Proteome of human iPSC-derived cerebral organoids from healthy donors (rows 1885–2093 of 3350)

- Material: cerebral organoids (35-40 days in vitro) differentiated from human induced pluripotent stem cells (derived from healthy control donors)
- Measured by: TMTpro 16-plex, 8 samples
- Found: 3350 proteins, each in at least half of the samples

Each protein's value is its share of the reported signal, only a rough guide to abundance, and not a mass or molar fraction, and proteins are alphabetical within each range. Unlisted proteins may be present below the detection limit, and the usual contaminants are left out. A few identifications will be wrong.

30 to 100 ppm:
- AAGAB (Alpha- and gamma-adaptin-binding protein p34)
- ABRAXAS2 (BRISC complex subunit Abraxas 2)
- ACACA (Acetyl-CoA carboxylase 1)
- ACAD11 (Acyl-CoA dehydrogenase family member 11)
- ACSL1 (Long-chain-fatty-acid--CoA ligase 1)
- ACSL4 (Long-chain-fatty-acid--CoA ligase 4)
- ADD2 (Beta-adducin)
- ADNP (Activity-dependent neuroprotector homeobox protein)
- AGFG1 (Arf-GAP domain and FG repeat-containing protein 1)
- AKAP8L (A-kinase anchor protein 8-like)
- ALDH16A1 (Aldehyde dehydrogenase family 16 member A1)
- ALPL (Alkaline phosphatase, tissue-nonspecific isozyme)
- AMPD2 (AMP deaminase 2)
- ANAPC7 (Anaphase-promoting complex subunit 7)
- AP1M1 (AP-1 complex subunit mu-1)
- ARF6 (ADP-ribosylation factor 6)
- ARFGAP2 (ADP-ribosylation factor GTPase-activating protein 2)
- ARHGEF7/ARHGEF6 (Rho guanine nucleotide exchange factor 7)
- ARPP19/ENSA (cAMP-regulated phosphoprotein 19)
- ATP5F1EP2/ATP5F1E (ATP synthase subunit epsilon-like protein, mitochondrial)
- ATP6V1G1 (V-type proton ATPase subunit G 1)
- BACC1 (BPTF-associated chromatin complex component 1)
- BCCIP (BRCA2 and CDKN1A-interacting protein)
- BCKDHB (2-oxoisovalerate dehydrogenase subunit beta, mitochondrial)
- BST2 (Bone marrow stromal antigen 2)
- C11orf54 (Ester hydrolase C11orf54)
- CCDC47 (PAT complex subunit CCDC47)
- CDIPT (CDP-diacylglycerol--inositol 3-phosphatidyltransferase)
- CDK2/CDK3 (Cyclin-dependent kinase 2)
- CDK5RAP3 (CDK5 regulatory subunit-associated protein 3)
- CEP350 (Centrosome-associated protein 350)
- CHMP1A (Charged multivesicular body protein 1a)
- CIAO1 (Probable cytosolic iron-sulfur protein assembly protein CIAO1)
- CLGN (Calmegin)
- CLPP (ATP-dependent Clp protease proteolytic subunit, mitochondrial)
- CLPTM1 (Putative lipid scramblase CLPTM1)
- CMBL (Carboxymethylenebutenolidase homolog)
- CMPK1 (UMP-CMP kinase)
- CNTN1 (Contactin-1)
- COA3 (Cytochrome c oxidase assembly factor 3 homolog, mitochondrial)
- CPE (Carboxypeptidase E)
- CPXM1 (Probable carboxypeptidase X1)
- CRYAB (Alpha-crystallin B chain)
- CTNNA2/SPMAP2 (Catenin alpha-2)
- CUL2 (Cullin-2)
- CUL4A (Cullin-4A)
- CWC15 (Spliceosome-associated protein CWC15 homolog)
- CYP2S1 (Cytochrome P450 2S1)
- CYP51A1 (Lanosterol 14-alpha demethylase)
- DCLK1 (Serine/threonine-protein kinase DCLK1)
- DCPS (m7GpppX diphosphatase)
- DDX23 (Probable ATP-dependent RNA helicase DDX23)
- DDX39A (ATP-dependent RNA helicase DDX39A)
- DDX47 (Probable ATP-dependent RNA helicase DDX47)
- DHX30 (ATP-dependent RNA helicase DHX30)
- DHX36 (ATP-dependent DNA/RNA helicase DHX36)
- DIABLO (Diablo IAP-binding mitochondrial protein)
- DNASE2 (Deoxyribonuclease-2-alpha)
- DOCK7 (Dedicator of cytokinesis protein 7)
- DPF2/DPF1 (Zinc finger protein ubi-d4)
- DYNC1LI2 (Cytoplasmic dynein 1 light intermediate chain 2)
- DYNLRB1/DYNLRB2 (Dynein light chain roadblock-type 1)
- EEA1 (Early endosome antigen 1)
- EIF1/EIF1B (Eukaryotic translation initiation factor 1)
- EIF2B3 (Translation initiation factor eIF2B subunit gamma)
- EIF2B4 (Translation initiation factor eIF2B subunit delta)
- ENY2 (Transcription and mRNA export factor ENY2)
- FAF2 (FAS-associated factor 2)
- FAM114A2 (Protein FAM114A2)
- FAU (Ubiquitin-like FUBI-ribosomal protein eS30 fusion protein)
- FDX1 (Adrenodoxin, mitochondrial)
- FDXR (NADPH:adrenodoxin oxidoreductase, mitochondrial)
- FIP1L1 (Pre-mRNA 3'-end-processing factor FIP1)
- FKBP11 (Peptidyl-prolyl cis-trans isomerase FKBP11)
- FN3KRP (Ketosamine-3-kinase)
- FNTA (Protein farnesyltransferase/geranylgeranyltransferase type-1 subunit alpha)
- FSTL1 (Follistatin-related protein 1)
- GABARAPL2 (Gamma-aminobutyric acid receptor-associated protein-like 2)
- GALE (UDP-glucose 4-epimerase)
- GALNT1 (Polypeptide N-acetylgalactosaminyltransferase 1)
- GBA1 (Lysosomal acid glucosylceramidase)
- GCSH (Glycine cleavage system H protein, mitochondrial)
- GOLGA2 (Golgin subfamily A member 2)
- GSTZ1 (Maleylacetoacetate isomerase)
- GTF2F2 (General transcription factor IIF subunit 2)
- HDAC6 (Protein deacetylase HDAC6)
- HDHD5 (Haloacid dehalogenase-like hydrolase domain-containing 5)
- HEBP2 (Heme-binding protein 2)
- HGH1 (Protein HGH1 homolog)
- HINT2 (Adenosine 5'-monophosphoramidase HINT2)
- HIP1 (Huntingtin-interacting protein 1)
- HMG20A (High mobility group protein 20A)
- HSD17B11 (Estradiol 17-beta-dehydrogenase 11)
- IFT27 (Intraflagellar transport protein 27 homolog)
- IGF2 (Insulin-like growth factor 2)
- IGFBP5 (Insulin-like growth factor-binding protein 5)
- ITGA6 (Integrin alpha-6)
- JPT1 (Jupiter microtubule associated homolog 1)
- KIF21A (Kinesin-like protein KIF21A)
- LAMTOR1 (Ragulator complex protein LAMTOR1)
- LEMD2 (LEM domain-containing protein 2)
- MAP2K4 (Dual specificity mitogen-activated protein kinase kinase 4)
- MCAM (Cell surface glycoprotein MUC18)
- METAP1 (Methionine aminopeptidase 1)
- MICAL1 ([F-actin]-monooxygenase MICAL1)
- MMAB (Corrinoid adenosyltransferase MMAB)
- MOB4 (MOB-like protein phocein)
- MPI (Mannose-6-phosphate isomerase)
- MRPL3 (Large ribosomal subunit protein uL3m)
- MRPL37 (Large ribosomal subunit protein mL37)
- MRPS30 (Large ribosomal subunit protein mL65)
- MT1H/MT1HL1 (Metallothionein-1H)
- MYO1D (Unconventional myosin-Id)
- NAA10/NAA11 (N-alpha-acetyltransferase 10)
- NADK2 (NAD kinase 2, mitochondrial)
- NAPG (Gamma-soluble NSF attachment protein)
- NDRG1 (Protein NDRG1)
- NDUFA4 (Cytochrome c oxidase subunit NDUFA4)
- NDUFA9 (NADH dehydrogenase [ubiquinone] 1 alpha subcomplex subunit 9, mitochondrial)
- NDUFC2/NDUFC2-KCTD14 (NADH dehydrogenase [ubiquinone] 1 subunit C2)
- NIPBL (Nipped-B-like protein)
- NT5DC1 (5'-nucleotidase domain-containing protein 1)
- NUDT5 (ADP-sugar pyrophosphatase)
- NUP160 (Nuclear pore complex protein Nup160)
- NUP62 (Nuclear pore glycoprotein p62)
- NUP88 (Nuclear pore complex protein Nup88)
- NXF1 (Nuclear RNA export factor 1)
- OARD1 (ADP-ribose glycohydrolase OARD1)
- OGT (UDP-N-acetylglucosamine--peptide N-acetylglucosaminyltransferase 110 kDa subunit)
- PAIP1 (Polyadenylate-binding protein-interacting protein 1)
- PALLD (Palladin)
- PARVA/PARVB (Alpha-parvin)
- PCYT2 (Ethanolamine-phosphate cytidylyltransferase)
- PEF1 (Peflin)
- PFDN4 (Prefoldin subunit 4)
- PFDN6 (Prefoldin subunit 6)
- PGAM5 (Serine/threonine-protein phosphatase PGAM5, mitochondrial)
- PHF21B (PHD finger protein 21B)
- PIR (Pirin)
- PLGRKT (Plasminogen receptor (KT))
- PLPP3 (Phospholipid phosphatase 3)
- POLR2A (DNA-directed RNA polymerase II subunit RPB1)
- POLR2L (DNA-directed RNA polymerases I, II, and III subunit RPABC5)
- PRRC1 (Protein PRRC1)
- PTGR2 (Prostaglandin reductase 2)
- PWP2 (Periodic tryptophan protein 2 homolog)
- PYCR2 (Pyrroline-5-carboxylate reductase 2)
- RABGAP1 (Rab GTPase-activating protein 1)
- RAVER1 (Ribonucleoprotein PTB-binding 1)
- RBM10 (RNA-binding protein 10)
- RBM28 (RNA-binding protein 28)
- RBM3 (RNA-binding protein 3)
- RFC1 (Replication factor C subunit 1)
- RIC8A (Chaperone Ric-8A)
- RIOX1 (Ribosomal oxygenase 1)
- RNF2 (E3 ubiquitin-protein ligase RING2)
- RPL38 (Large ribosomal subunit protein eL38)
- RRP9 (U3 small nucleolar RNA-interacting protein 2)
- RSU1 (Ras suppressor protein 1)
- RTCA (RNA 3'-terminal phosphate cyclase)
- S100A6 (Protein S100-A6)
- SARM1 (NAD(+) hydrolase SARM1)
- SCCPDH (Saccharopine dehydrogenase-like oxidoreductase)
- SEC16A (Protein transport protein Sec16A)
- SEH1L (Nucleoporin SEH1)
- SERPINE2 (Glia-derived nexin)
- SFRP1 (Secreted frizzled-related protein 1)
- SFSWAP (Splicing factor, suppressor of white-apricot homolog)
- SKIC2 (Superkiller complex protein 2)
- SKIC3 (Superkiller complex protein 3)
- SKIC8 (Superkiller complex protein 8)
- SMARCAD1 (SWI/SNF-related matrix-associated actin-dependent regulator of chromatin subfamily A containing DEAD/H box 1)
- SMARCD1 (SWI/SNF-related matrix-associated actin-dependent regulator of chromatin subfamily D member 1)
- SMC4 (Structural maintenance of chromosomes protein 4)
- SNAP23 (Synaptosomal-associated protein 23)
- SNCA/SNCB (Alpha-synuclein)
- SNX27 (Sorting nexin-27)
- SRPRA (Signal recognition particle receptor subunit alpha)
- SSR3 (Translocon-associated protein subunit gamma)
- STRN4 (Striatin-4)
- STUB1 (E3 ubiquitin-protein ligase CHIP)
- SUMO1 (Small ubiquitin-related modifier 1)
- THOC1 (THO complex subunit 1)
- THOC2 (THO complex subunit 2)
- TMEM109 (Voltage-gated monoatomic cation channel TMEM109)
- TMEM126A (Transmembrane protein 126A)
- TMOD3/TMOD1 (Tropomodulin-3)
- TMT1B (Thiol S-methyltransferase TMT1B)
- TOMM34 (Mitochondrial import receptor subunit TOM34)
- TPD52 (Tumor protein D52)
- TSG101 (Tumor susceptibility gene 101 protein)
- TSPAN6 (Tetraspanin-6)
- TTYH3 (Protein tweety homolog 3)
- UBE2C (Ubiquitin-conjugating enzyme E2 C)
- UBE2O ((E3-independent) E2 ubiquitin-conjugating enzyme)
- UBE4A (Ubiquitin conjugation factor E4 A)
- UCHL3 (Ubiquitin carboxyl-terminal hydrolase isozyme L3)
- UCHL5 (Ubiquitin carboxyl-terminal hydrolase isozyme L5)
- UFD1 (Ubiquitin recognition factor in ER-associated degradation protein 1)
- UQCRH/UQCRHL (Cytochrome b-c1 complex subunit 6, mitochondrial)
- USP39 (Ubiquitin carboxyl-terminal hydrolase 39)
- UTP14A/UTP14C (U3 small nucleolar RNA-associated protein 14 homolog A)
- UTP20 (Small subunit processome component 20 homolog)
- VPS26A (Vacuolar protein sorting-associated protein 26A)
- VPS4B/FIGNL1 (Vacuolar protein sorting-associated protein 4B)
- WNK1 (Serine/threonine-protein kinase WNK1)
- YARS2 (Tyrosine--tRNA ligase, mitochondrial)
- ZCCHC3 (Zinc finger CCHC domain-containing protein 3)
- ZFR (Zinc finger RNA-binding protein)